Oryza sativa Os08g0114300 L-gulonolactone oxidase

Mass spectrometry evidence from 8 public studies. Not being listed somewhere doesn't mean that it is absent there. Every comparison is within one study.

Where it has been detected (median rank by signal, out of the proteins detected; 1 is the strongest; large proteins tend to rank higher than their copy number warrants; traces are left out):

- seedling — rank 350 of 4200 (1 study)
- leaf — rank 610 of 7700 (4 studies, 77 to 5100)
- shoot — rank 490 of 4300 (1 study)
- shoot (Oryza sativa with Rhizoctonia solani) — rank 490 of 4300 (1 study)
- leaf (Oryza sativa with Schizotetranychus oryzae) — rank 320 of 510 (1 study)
- seed — rank 2500 of 6000 (1 study)

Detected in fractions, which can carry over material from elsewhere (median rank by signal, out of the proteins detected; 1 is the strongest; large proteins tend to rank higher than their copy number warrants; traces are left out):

- shoot, extracellular vesicles (Oryza sativa with Rhizoctonia solani) — rank 360 of 3300 (1 study)
- shoot, extracellular vesicles — rank 480 of 3900 (1 study)
- leaf, plasma membrane — rank 460 of 2000 (1 study)

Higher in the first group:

- Schizotetranychus oryzae infestation vs control, in leaves of greenhouse-grown Oryza sativa cv. Nipponbare plants: 3.2× (n=3)

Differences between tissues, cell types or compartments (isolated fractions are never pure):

- seed vs leaf, in Oryza sativa: 6.7× lower (n=3)